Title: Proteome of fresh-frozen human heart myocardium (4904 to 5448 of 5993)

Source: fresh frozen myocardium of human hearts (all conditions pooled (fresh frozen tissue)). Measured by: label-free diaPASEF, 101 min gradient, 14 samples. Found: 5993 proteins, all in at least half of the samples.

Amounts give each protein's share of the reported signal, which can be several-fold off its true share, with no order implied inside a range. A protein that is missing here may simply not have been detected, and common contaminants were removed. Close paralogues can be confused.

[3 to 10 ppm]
ATP-binding cassette sub-family A member 9 (ABCA9); Lysosomal cobalamin transporter ABCD4 (ABCD4); Abl interactor 2 (ABI2); ABI gene family member 3 (ABI3); Actin-binding Rho-activating protein (ABRA); Acyl-CoA-binding domain-containing protein 6 (ACBD6); Activin receptor type-1 (ACVR1); Disintegrin and metalloproteinase domain-containing protein 15 (ADAM15); A disintegrin and metalloproteinase with thrombospondin motifs 5 (ADAMTS5); Adhesion G protein-coupled receptor L4 (ADGRL4); Actin filament-associated protein 1-like 1 (AFAP1L1); Arf-GAP with GTPase, ANK repeat and PH domain-containing protein 1 (AGAP1); 1-acyl-sn-glycerol-3-phosphate acyltransferase epsilon (AGPAT5); Cytosolic carboxypeptidase 1 (AGTPBP1); Protein ELYS (AHCTF1); Aldo-keto reductase family 7 member A3 (AKR7A3); Chitobiosyldiphosphodolichol beta-mannosyltransferase (ALG1); Dol-P-Man:Man(7)GlcNAc(2)-PP-Dol alpha-1,6-mannosyltransferase (ALG12); Alsin (ALS2); AMP deaminase 2 (AMPD2); Amphiphysin (AMPH).
Pancreatic alpha-amylase (AMY2A); Anaphase-promoting complex subunit 4 (ANAPC4); Protein angel homolog 2 (ANGEL2); Serine/threonine-protein phosphatase 6 regulatory ankyrin repeat subunit B (ANKRD44); Anthrax toxin receptor 1 (ANTXR1); AP-1 complex subunit sigma-1A (AP1S1); AP-4 complex subunit beta-1 (AP4B1); AP-5 complex subunit beta-1 (AP5B1); Amyloid beta A4 precursor protein-binding family B member 1-interacting protein (APBB1IP); DNA dC->dU-editing enzyme APOBEC-3C (APOBEC3C); Cotranscriptional regulator ARB2A (ARB2A); Rho GTPase-activating protein 26 (ARHGAP26); Rho GTPase-activating protein 5 (ARHGAP5); Rho guanine nucleotide exchange factor 11 (ARHGEF11); Rho guanine nucleotide exchange factor 9 (ARHGEF9); Armadillo repeat-containing protein 6 (ARMC6); Arf-GAP with SH3 domain, ANK repeat and PH domain-containing protein 1 (ASAP1); Arf-GAP with SH3 domain, ANK repeat and PH domain-containing protein 2 (ASAP2); Arf-GAP with SH3 domain, ANK repeat and PH domain-containing protein 3 (ASAP3); Ankyrin repeat and SOCS box protein 8 (ASB8); Activating signal cointegrator 1 complex subunit 1 (ASCC1).
Set1/Ash2 histone methyltransferase complex subunit ASH2 (ASH2L); Autophagy-related protein 16-1 (ATG16L1); Autophagy protein 5 (ATG5); Phospholipid-transporting ATPase IF (ATP11B); Polyamine-transporting ATPase 13A3 (ATP13A3); Sarcoplasmic/endoplasmic reticulum calcium ATPase 3 (ATP2A3); Probable phospholipid-transporting ATPase IIA (ATP9A); Transcriptional regulator ATRX (ATRX); Cell death regulator Aven (AVEN); UDP-GalNAc:beta-1,3-N-acetylgalactosaminyltransferase 1 (B3GALNT1); Brain acid soluble protein 1 (BASP1); Bcl-2-like protein 2 (BCL2L2); Breakpoint cluster region protein (BCR); Bridging integrator 2 (BIN2); Biogenesis of lysosome-related organelles complex 1 subunit 1 (BLOC1S1); bMERB domain-containing protein 1 (BMERB1); Ribosome biogenesis protein BRX1 homolog (BRIX1); Protein BRICK1 (BRK1); Uncharacterized protein C11orf96 (C11orf96); Protein Njmu-R1 (C17orf75); Uncharacterized protein C1orf50 (C1orf50).
Uncharacterized protein C6orf47 (C6orf47); Bombesin receptor-activated protein C6orf89 (C6orf89); Carbonic anhydrase-related protein (CA8); Voltage-dependent L-type calcium channel subunit alpha-1C (CACNA1C); Voltage-dependent L-type calcium channel subunit beta-2 (CACNB2); Calcium/calmodulin-dependent protein kinase kinase 2 (CAMKK2); Guided entry of tail-anchored proteins factor CAMLG (CAMLG); Caspase-9 (CASP9); Cytosolic arginine sensor for mTORC1 subunit 2 (CASTOR2); E3 ubiquitin-protein ligase CBL (CBL); Chromobox protein homolog 5 (CBX5); CD209 antigen (CD209); CD302 antigen (CD302); Cell division cycle protein 27 homolog (CDC27); Cdc42 effector protein 2 (CDC42EP2); Cyclin-dependent kinase 17 (CDK17); CDKN2A-interacting protein (CDKN2AIP); Cell surface hyaluronidase CEMIP2 (CEMIP2); Properdin (CFP); Chromodomain-helicase-DNA-binding protein 7 (CHD7); Rab proteins geranylgeranyltransferase component A 1 (CHM).
Charged multivesicular body protein 5 (CHMP5); Carbohydrate sulfotransferase 14 (CHST14); Carbohydrate sulfotransferase 7 (CHST7); Chromatin target of PRMT1 protein (CHTOP); Inhibitor of nuclear factor kappa-B kinase subunit alpha (CHUK); Cytosolic iron-sulfur assembly component 2B (CIAO2B); H(+)/Cl(-) exchange transporter 6 (CLCN6); Claudin domain-containing protein 1 (CLDND1); Chloride intracellular channel protein 6 (CLIC6); CAP-Gly domain-containing linker protein 2 (CLIP2); Calmin (CLMN); Cap-specific mRNA (nucleoside-2'-O-)-methyltransferase 1 (CMTR1); CCR4-NOT transcription complex subunit 10 (CNOT10); Conserved oligomeric Golgi complex subunit 8 (COG8); Cartilage oligomeric matrix protein (COMP); Atypical kinase COQ8B, mitochondrial (COQ8B); Cytochrome c oxidase assembly protein COX16 homolog, mitochondrial (COX16); Cytochrome c oxidase assembly protein COX18, mitochondrial (COX18); Carboxypeptidase A1 (CPA1); Copine-8 (CPNE8); Cleavage and polyadenylation specificity factor subunit 1 (CPSF1).
Cyclic AMP-responsive element-binding protein 1 (CREB1); Protein disulfide isomerase CRELD2 (CRELD2); Cytokine receptor-like factor 3 (CRLF3); Crooked neck-like protein 1 (CRNKL1); Peroxisomal carnitine O-octanoyltransferase (CROT); Casein kinase I isoform gamma-2 (CSNK1G2); Cleavage stimulation factor subunit 1 (CSTF1); CBP80/20-dependent translation initiation factor (CTIF); Catenin delta-2 (CTNND2); RNA polymerase-associated protein CTR9 homolog (CTR9); CUE domain-containing protein 2 (CUEDC2); Cullin-7 (CUL7); Protein CASP (CUX1); CWF19-like protein 1 (CWF19L1); Cytochrome P450 4V2 (CYP4V2); Lanosterol 14-alpha demethylase (CYP51A1); Cytochrome P450 7B1 (CYP7B1); Disheveled-associated activator of morphogenesis 2 (DAAM2); Dopamine beta-hydroxylase (DBH); Deoxycytidine kinase (DCK); DCN1-like protein 5 (DCUN1D5).
ATP-dependent RNA helicase DDX19A (DDX19A); Probable ATP-dependent RNA helicase DDX20 (DDX20); ATP-dependent RNA helicase DDX24 (DDX24); ATP-dependent RNA helicase DDX50 (DDX50); DENN domain-containing protein 4B (DENND4B); DEP domain-containing mTOR-interacting protein (DEPTOR); Diacylglycerol kinase zeta (DGKZ); Deoxyhypusine synthase (DHPS); Pre-mRNA-splicing factor ATP-dependent RNA helicase DHX16 (DHX16); Endoribonuclease Dicer (DICER1); Dimethyladenosine transferase (DIMT1); Disco-interacting protein 2 homolog A (DIP2A); Dynein axonemal assembly factor 10 (DNAAF10); DnaJ homolog subfamily C member 17 (DNAJC17); DnaJ homolog subfamily C member 2 (DNAJC2); DnaJ homolog subfamily C member 28 (DNAJC28); Deoxyribonuclease-1-like 1 (DNASE1L1); Deoxyribonuclease-2-alpha (DNASE2); Dolichol kinase (DOLK); Dolichyldiphosphatase 1 (DOLPP1); Dysbindin (DTNBP1).
tRNA-dihydrouridine(20) synthase [NAD(P)+]-like (DUS2); Dual specificity protein phosphatase 12 (DUSP12); Dual specificity protein phosphatase 19 (DUSP19); Segment polarity protein dishevelled homolog DVL-2 (DVL2); EEF1A lysine methyltransferase 2 (EEF1AKMT2); Epidermal growth factor-like protein 7 (EGFL7); eIF-2-alpha kinase GCN2 (EIF2AK4); Eukaryotic translation initiation factor 2D (EIF2D); Elongator complex protein 2 (ELP2); Elongator complex protein 4 (ELP4); Elongator complex protein 5 (ELP5); Cytosolic endo-beta-N-acetylglucosaminidase (ENGASE); Ephrin type-A receptor 2 (EPHA2); Receptor tyrosine-protein kinase erbB-2 (ERBB2); Erbin (ERBIN); Exonuclease 3'-5' domain-containing protein 2 (EXD2); Exosome complex component RRP42 (EXOSC7); Exosome complex component RRP43 (EXOSC8); Coagulation factor XIII B chain (F13B); Coagulation factor VIII (F8); Fatty acid desaturase 3 (FADS3).
Glycosaminoglycan xylosylkinase (FAM20B); F-box only protein 42 (FBXO42); Ficolin-2 (FCN2); Flap endonuclease 1 (FEN1); Tyrosine-protein kinase Fer (FER); Tyrosine-protein kinase Fes/Fps (FES); Fetuin-B (FETUB); Fasciculation and elongation protein zeta-2 (FEZ2); Fibroleukin (FGL2); FHF complex subunit HOOK-interacting protein 2B (FHIP2B); Peptidyl-prolyl cis-trans isomerase FKBP11 (FKBP11); Formimidoyltransferase-cyclodeaminase (FTCD); pre-rRNA 2'-O-ribose RNA methyltransferase FTSJ3 (FTSJ3); GDP-fucose protein O-fucosyltransferase 4 (FUT11); GA-binding protein alpha chain (GABPA); Polypeptide N-acetylgalactosaminyltransferase 1 (GALNT1); Gigaxonin (GAN); Growth arrest-specific protein 2 (GAS2); Golgi-associated kinase 1B (GASK1B); Ganglioside-induced differentiation-associated protein 2 (GDAP2); GDP-D-glucose phosphorylase 1 (GDPGP1).
Gem-associated protein 4 (GEMIN4); Glomulin (GLMN); Protein GOLM2 (GOLM2); EKC/KEOPS complex subunit GON7 (GON7); Golgi SNAP receptor complex member 1 (GOSR1); Platelet glycoprotein Ib alpha chain (GP1BA); Platelet glycoprotein V (GP5); Glycerol-3-phosphate acyltransferase 1, mitochondrial (GPAM); GPN-loop GTPase 1 (GPN1); GPN-loop GTPase 3 (GPN3); Protein GPR107 (GPR107); G-protein-signaling modulator 1 (GPSM1); Probable glutathione peroxidase 8 (GPX8); Growth factor receptor-bound protein 10 (GRB10); Growth factor receptor-bound protein 14 (GRB14); G protein-coupled receptor kinase 5 (GRK5); General transcription factor IIF subunit 1 (GTF2F1); General transcription factor 3C polypeptide 3 (GTF3C3); General transcription factor 3C polypeptide 4 (GTF3C4); Putative GTP-binding protein 6 (GTPBP6); Guanylate cyclase soluble subunit alpha-2 (GUCY1A2).
2-hydroxyacyl-CoA lyase 1 (HACL1); 2-Hydroxyacid oxidase 1 (HAO1); HEAT repeat-containing protein 5A (HEATR5A); HEAT repeat-containing protein 5B (HEATR5B); Headcase protein homolog (HECA); Protein HGH1 homolog (HGH1); High mobility group protein B3 (HMGB3); High mobility group nucleosome-binding domain-containing protein 5 (HMGN5); 3-keto-steroid reductase/17-beta-hydroxysteroid dehydrogenase 7 (HSD17B7); Heat shock 70 kDa protein 14 (HSPA14); Alpha-L-iduronidase (IDUA); Insulin-like growth factor 1 receptor (IGF1R); Insulin-like growth factor-binding protein 2 (IGFBP2); Insulin-like growth factor-binding protein 5 (IGFBP5); Immunoglobulin heavy variable 2-5 (IGHV2-5); Inhibitor of nuclear factor kappa-B kinase subunit beta (IKBKB); Interleukin-1 receptor accessory protein (IL1RAP); Interleukin-6 receptor subunit beta (IL6ST); Integrin-linked kinase-associated serine/threonine phosphatase 2C (ILKAP); Inhibin beta C chain (INHBC); Inositol polyphosphate 5-phosphatase K (INPP5K).
Integrator complex subunit 11 (INTS11); Integrator complex subunit 3 (INTS3); Importin-8 (IPO8); IQCJ-SCHIP1 readthrough transcript protein (IQCJ-SCHIP1/SCHIP1); Interferon regulatory factor 2-binding protein 2 (IRF2BP2); Interferon regulatory factor 3 (IRF3); Interferon regulatory factor 6 (IRF6); Immunoglobulin superfamily containing leucine-rich repeat protein (ISLR); Integrin alpha-2 (ITGA2); Inositol-tetrakisphosphate 1-kinase (ITPK1); Inositol 1,4,5-trisphosphate-gated calcium channel ITPR2 (ITPR2); Katanin p60 ATPase-containing subunit A-like 1 (KATNAL1); Kelch repeat and BTB domain-containing protein 12 (KBTBD12); Kelch repeat and BTB domain-containing protein 2 (KBTBD2); Voltage-gated potassium channel subunit beta-2 (KCNAB2); Uncharacterized protein KIAA2013 (KIAA2013); Kinesin-like protein KIF2A (KIF2A); Kelch domain-containing protein 8B (KLHDC8B); Kelch-like protein 9 (KLHL9); Laminin subunit alpha-3 (LAMA3); Ragulator complex protein LAMTOR4 (LAMTOR4).
Low density lipoprotein receptor adapter protein 1 (LDLRAP1); Inner nuclear membrane protein Man1 (LEMD3); DNA ligase 3 (LIG3); Lipoyl amidotransferase LIPT1, mitochondrial (LIPT1); Lethal(2) giant larvae protein homolog 1 (LLGL1); Serine/threonine-protein kinase LMTK2 (LMTK2); Protein-lysine 6-oxidase (LOX); Lysyl oxidase homolog 1 (LOXL1); Lysophosphatidylcholine acyltransferase 1 (LPCAT1); Leucine-rich repeat-containing protein 10 (LRRC10); Leucine-rich repeat-containing protein 17 (LRRC17); Leucine-rich repeat-containing protein 41 (LRRC41); Large subunit GTPase 1 homolog (LSG1); Lymphocyte-specific protein 1 (LSP1); Putative RNA-binding protein Luc7-like 1 (LUC7L); Cell growth-regulating nucleolar protein (LYAR); Mitochondrial assembly of ribosomal large subunit protein 1 (MALSU1); Endoplasmic reticulum mannosyl-oligosaccharide 1,2-alpha-mannosidase (MAN1B1); Beta-mannosidase (MANBA); Microtubule-associated serine/threonine-protein kinase 4 (MAST4); Methyl-CpG-binding domain protein 2 (MBD2).
Metallo-beta-lactamase domain-containing protein 1 (MBLAC1); DNA replication licensing factor MCM2 (MCM2); DNA replication licensing factor MCM6 (MCM6); Mapk-regulated corepressor-interacting protein 1 (MCRIP1); Melanotransferrin (MELTF); Methionine aminopeptidase 1D, mitochondrial (METAP1D); N(6)-adenosine-methyltransferase catalytic subunit METTL3 (METTL3); Protein-L-histidine N-pros-methyltransferase (METTL9); Microfibrillar-associated protein 1 (MFAP1); Mitochondrial genome maintenance exonuclease 1 (MGME1); Methylated-DNA--protein-cysteine methyltransferase (MGMT); E3 ubiquitin-protein ligase MGRN1 (MGRN1); Uroporphyrinogen-III synthase (Mgu); E3 ubiquitin-protein ligase Midline-1 (MID1); Ubiquitin carboxyl-terminal hydrolase MINDY-2 (MINDY2); Matrix metalloproteinase-19 (MMP19); MOB kinase activator 3A (MOB3A); MORC family CW-type zinc finger protein 3 (MORC3); Multiple PDZ domain protein (MPDZ); MAGUK p55 subfamily member 2 (MPP2); Myelin protein zero-like protein 1 (MPZL1).
Large ribosomal subunit protein uL30m (MRPL30); Large ribosomal subunit protein bL33m (MRPL33); Large ribosomal subunit protein mL42 (MRPL42); Transcription termination factor 1, mitochondrial (MTERF1); Transcription termination factor 3, mitochondrial (MTERF3); Mitochondrial ribosome-associated GTPase 2 (MTG2); Myotubularin-related protein 12 (MTMR12); Mitochondrial nucleoid-associated protein 1 (MTNAP1); Maturin (MTURN); Multivesicular body subunit 12A (MVB12A); Unconventional myosin-If (MYO1F); N-alpha-acetyltransferase 80 (NAA80); Neutrophil cytosol factor 1 (NCF1/NCF1B); Neutrophil cytosol factor 2 (NCF2); Nucleoporin NDC1 (NDC1); Negative elongation factor B (NELFB); Negative elongation factor E (NELFE); Ribosome quality control complex subunit NEMF (NEMF); Sialidase-1 (NEU1); Neurofibromin (NF1); Merlin (NF2).
Nuclear factor NF-kappa-B p100 subunit (NFKB2); NF-kappa-B inhibitor beta (NFKBIB); E3 ubiquitin-protein ligase NHLRC1 (NHLRC1); MKI67 FHA domain-interacting nucleolar phosphoprotein (NIFK); Ninjurin-1 (NINJ1); NmrA-like family domain-containing protein 1 (NMRAL1); Polynucleotide 5'-hydroxyl-kinase NOL9 (NOL9); Nucleolar and coiled-body phosphoprotein 1 (NOLC1); Nucleolar protein 9 (NOP9); RNA-binding protein Nova-2 (NOVA2); NPC intracellular cholesterol transporter 1 (NPC1); Natriuretic peptides B (NPPB); Glucocorticoid receptor (NR3C1); Nuclear receptor-binding protein 2 (NRBP2); Protein FAN (NSMAF); 5-cytosine rRNA methyltransferase NSUN4 (NSUN4); 5'-nucleotidase domain-containing protein 3 (NT5DC3); Endonuclease III-like protein 1 (NTHL1); NAD-capped RNA hydrolase NUDT12 (NUDT12); FMR1-interacting protein NUFIP2 (NUFIP2); Nuclear pore membrane glycoprotein 210 (NUP210).
Nucleoporin NUP35 (NUP35); Nucleoporin p58/p45 (NUP58); NTF2-related export protein 1 (NXT1); 2-oxoglutarate and iron-dependent oxygenase domain-containing protein 2 (OGFOD2); 2-oxoglutarate and iron-dependent oxygenase domain-containing protein 3 (OGFOD3); Opioid growth factor receptor (OGFR); Oxysterol-binding protein-related protein 6 (OSBPL6); OTU domain-containing protein 4 (OTUD4); Phosphofurin acidic cluster sorting protein 2 (PACS2); Protein-arginine deiminase type-4 (PADI4); Paladin (PALD1); Protein PALS1 (PALS1); Pannexin-1 (PANX1); Poly(A) polymerase alpha (PAPOLA); Bifunctional 3'-phosphoadenosine 5'-phosphosulfate synthase 1 (PAPSS1); Poly(A)-specific ribonuclease PARN (PARN); Protein mono-ADP-ribosyltransferase PARP14 (PARP14); mRNA (2'-O-methyladenosine-N(6)-)-methyltransferase (PCIF1); Phosphoenolpyruvate carboxykinase, cytosolic [GTP] (PCK1); Protein-L-isoaspartate O-methyltransferase domain-containing protein 1 (PCMTD1); Pericentrin (PCNT).
Protein RRP5 homolog (PDCD11); cGMP-specific 3',5'-cyclic phosphodiesterase (PDE5A); PDZ domain-containing protein 8 (PDZD8); Pescadillo homolog (PES1); Peroxisomal ATPase PEX1 (PEX1); Peroxisomal membrane protein PEX16 (PEX16); Peroxisomal targeting signal 1 receptor (PEX5); Peroxisomal ATPase PEX6 (PEX6); Polyhomeotic-like protein 2 (PHC2); GPI ethanolamine phosphate transferase 1 (PIGN); GPI ethanolamine phosphate transferase 3, catalytic subunit (PIGO); Phosphatidylinositol 4,5-bisphosphate 3-kinase catalytic subunit beta isoform (PIK3CB); Type 2 phosphatidylinositol 4,5-bisphosphate 4-phosphatase (PIP4P2); Phosphatidylinositol 4-phosphate 5-kinase type-1 alpha (PIP5K1A); Membrane-associated phosphatidylinositol transfer protein 1 (PITPNM1); Tissue-type plasminogen activator (PLAT); Pleckstrin homology domain-containing family M member 2 (PLEKHM2); Pleiotropic regulator 1 (PLRG1); Plexin domain-containing protein 1 (PLXDC1); RNA-binding protein PNO1 (PNO1); DNA-directed RNA polymerase II subunit RPB4 (POLR2D).
DNA-directed RNA polymerase II subunit RPB9 (POLR2I); Inositol hexakisphosphate and diphosphoinositol-pentakisphosphate kinase 2 (PPIP5K2); Phostensin (PPP1R18); Protein phosphatase 1 regulatory subunit 3D (PPP1R3D); Protein phosphatase 1 regulatory subunit 3F (PPP1R3F); Nuclear inhibitor of protein phosphatase 1 (PPP1R8); Serine/threonine-protein phosphatase 2A 65 kDa regulatory subunit A beta isoform (PPP2R1B); Serine/threonine-protein phosphatase 2A regulatory subunit B'' subunit beta (PPP2R3B); Serine/threonine-protein phosphatase 2A 56 kDa regulatory subunit beta isoform (PPP2R5B); Peptidylprolyl isomerase domain and WD repeat-containing protein 1 (PPWD1); Phosphatidylinositol 3,4,5-trisphosphate-dependent Rac exchanger 1 protein (PREX1); Serine/threonine-protein kinase PRP4 homolog (PRP4K); Pre-mRNA-splicing factor 38B (PRPF38B); Pre-mRNA-processing factor 39 (PRPF39); Ribose-phosphate pyrophosphokinase 2 (PRPS2); Protein PRRC2C (PRRC2C); Presenilin-1 (PSEN1); Proteasome assembly chaperone 4 (PSMG4); Phosphatidylinositol 3,4,5-trisphosphate 3-phosphatase and dual-specificity protein phosphatase PTEN (PTEN); Prostaglandin G/H synthase 1 (PTGS1); Periodic tryptophan protein 2 homolog (PWP2).
PX domain-containing protein kinase-like protein (PXK); Partner of Y14 and mago (PYM1); Ras-related protein Rab-30 (RAB30); Ras-related protein Rab-31 (RAB31); Guanine nucleotide exchange factor for Rab-3A (RAB3IL1); Ankycorbin (RAI14); RalA-binding protein 1 (RALBP1); Ran-binding protein 9 (RANBP9); Ras-related protein Rap-2a (RAP2A); Rap guanine nucleotide exchange factor 1 (RAPGEF1); Rap guanine nucleotide exchange factor 2 (RAPGEF2); Ras GTPase-activating protein 3 (RASA3); RNA-binding protein 15 (RBM15); RNA-binding protein 26 (RBM26); RNA-binding protein 5 (RBM5); Reversion-inducing cysteine-rich protein with Kazal motifs (RECK); N-acylglucosamine 2-epimerase (RENBP); Regulator of cell cycle RGCC (RGCC); Regulator of G-protein signaling 3 (RGS3); Inactive rhomboid protein 1 (RHBDF1); Receptor-interacting serine/threonine-protein kinase 1 (RIPK1).
E3 ubiquitin-protein ligase RNF181 (RNF181); RING finger protein 207 (RNF207); RING finger protein 214 (RNF214); Inactive tyrosine-protein kinase transmembrane receptor ROR1 (ROR1); Ribulose-phosphate 3-epimerase (RPE); Ribosomal protein uL30-like (RPL7L1); Regulation of nuclear pre-mRNA domain-containing protein 1A (RPRD1A); Ribosomal protein S6 kinase beta-1 (RPS6KB1); Pseudouridylate synthase RPUSD4, mitochondrial (RPUSD4); Ribosome biogenesis regulatory protein homolog (RRS1); RNA polymerase-associated protein RTF1 homolog (RTF1); Retrotransposon Gag-like protein 8C (RTL8C); SAP30-binding protein (SAP30BP); Store-operated calcium entry-associated regulatory factor (SARAF); Secretagogin (SCGN); Syndecan-2 (SDC2); SEC14-like protein 2 (SEC14L2); Vesicle-trafficking protein SEC22a (SEC22A); Semaphorin-4B (SEMA4B); Protein SERAC1 (SERAC1); Secreted frizzled-related protein 1 (SFRP1).
Sphingosine-1-phosphate lyase 1 (SGPL1); SH3 and multiple ankyrin repeat domains protein 3 (SHANK3); SHC-transforming protein 1 (SHC1); Protein Shroom4 (SHROOM4); Shootin-1 (SHTN1); Paired amphipathic helix protein Sin3a (SIN3A); SLAIN motif-containing protein 2 (SLAIN2); Neutral amino acid transporter B(0) (SLC1A5); Brain mitochondrial carrier protein 1 (SLC25A14); Mitochondrial 2-oxodicarboxylate carrier (SLC25A21); Solute carrier family 25 member 32 (SLC25A32); Proton-coupled zinc antiporter SLC30A1 (SLC30A1); Glucose-6-phosphate exchanger SLC37A4 (SLC37A4); Sodium bicarbonate cotransporter 3 (SLC4A7); Solute carrier family 66 member 2 (SLC66A2); Solute carrier family 66 member 3 (SLC66A3); Probable RNA polymerase II nuclear localization protein SLC7A6OS (SLC7A6OS); Solute carrier organic anion transporter family member 2A1 (SLCO2A1); SAFB-like transcription modulator (SLTM); SWI/SNF-related matrix-associated actin-dependent regulator of chromatin subfamily B member 1 (SMARCB1); Nonsense-mediated mRNA decay factor SMG9 (SMG9).
Synaptosomal-associated protein 47 (SNAP47); Sorting nexin-15 (SNX15); Sorting nexin-16 (SNX16); Sorting nexin-21 (SNX21); Sorting nexin-33 (SNX33); Son of sevenless homolog 1 (SOS1); Spartin (SPART); Secreted phosphoprotein 24 (SPP2); SRSF protein kinase 1 (SRPK1); Serine/arginine-rich splicing factor 9 (SRSF9); Cohesin subunit SA-1 (STAG1); StAR-related lipid transfer protein 13 (STARD13); Signal transducer and activator of transcription 5A (STAT5A); Serine/threonine-protein kinase STK11 (STK11); Striatin-interacting protein 1 (STRIP1); Syntaxin-17 (STX17); Syntaxin-2 (STX2); Syntaxin-binding protein 2 (STXBP2); Sulfotransferase 2A1 (SULT2A1); SUZ RNA-binding domain-containing (SZRD1); KICSTOR complex protein SZT2 (SZT2).
TBC1 domain family member 22A (TBC1D22A); TBC1 domain family member 7 (TBC1D7); Treacle protein (TCOF1); Tectonin beta-propeller repeat-containing protein 2 (TECPR2); Teneurin-2 (TENM2); Transforming growth factor beta-1 proprotein (TGFB1); Thrombomodulin (THBD); THO complex subunit 6 (THOC6); tRNA (guanine(6)-N(2))-methyltransferase THUMP3 (THUMPD3); Mitochondrial import inner membrane translocase subunit Tim9 (TIMM9); Transmembrane protein 214 (TMEM214); Transmembrane protein 242 (TMEM242); Membralin (TMEM259); Tropomodulin-2 (TMOD2); TRAF2 and NCK-interacting protein kinase (TNIK); TNFAIP3-interacting protein 1 (TNIP1); DNA topoisomerase 3-beta-1 (TOP3B); Torsin-4A (TOR4A); TNF receptor-associated factor 6 (TRAF6); TRAF-type zinc finger domain-containing protein 1 (TRAFD1); Trafficking protein particle complex subunit 10 (TRAPPC10).
Tripartite motif-containing protein 3 (TRIM3); Tripartite motif-containing protein 5 (TRIM5); Tripartite motif-containing protein 72 (TRIM72); Triple functional domain protein (TRIO); tRNA dimethylallyltransferase (TRIT1); tRNA (guanine(27)-N(2))-dimethyltransferase (TRMT1L); tRNA (adenine(58)-N(1))-methyltransferase non-catalytic subunit TRM6 (TRMT6); Transient receptor potential cation channel subfamily V member 2 (TRPV2); Hamartin (TSC1); Thiosulfate:glutathione sulfurtransferase (TSTD1); Tetratricopeptide repeat protein 5 (TTC5); Gamma-tubulin complex component 4 (TUBGCP4); tRNA wybutosine-synthesizing protein 5 (TYW5); NEDD8-conjugating enzyme UBE2F (UBE2F); Ubiquitin-conjugating enzyme E2 J1 (UBE2J1); Upstream-binding protein 1 (UBP1); UBX domain-containing protein 2B (UBXN2B); Uridine-cytidine kinase 1 (UCK1); Protein unc-93 homolog B1 (UNC93B1); Up-regulator of cell proliferation (URGCP); Harmonin-binding protein USHBP1 (USHBP1).
Ubiquitin carboxyl-terminal hydrolase 16 (USP16); U3 small nucleolar RNA-associated protein 15 homolog (UTP15); UV radiation resistance-associated gene protein (UVRAG); Vezatin (VEZT); Pantetheine hydrolase VNN2 (VNN2); Vacuolar protein sorting-associated protein 33B (VPS33B); WASH complex subunit 3 (WASHC3); Ribosome biogenesis protein WDR12 (WDR12); WD repeat-containing protein 43 (WDR43); tRNA (34-2'-O)-methyltransferase regulator WDR6 (WDR6); Serine/threonine-protein kinase WNK2 (WNK2); ATPase WRNIP1 (WRNIP1); NEDD4-like E3 ubiquitin-protein ligase WWP2 (WWP2); DNA repair protein complementing XP-C cells (XPC); 3'-5' RNA helicase YTHDC2 (YTHDC2); Zinc finger CCCH domain-containing protein 18 (ZC3H18); Zinc finger FYVE domain-containing protein 1 (ZFYVE1); DBIRD complex subunit ZNF326 (ZNF326); NFX1-type zinc finger-containing protein 1 (ZNFX1); Protein zyg-11 homolog B (ZYG11B).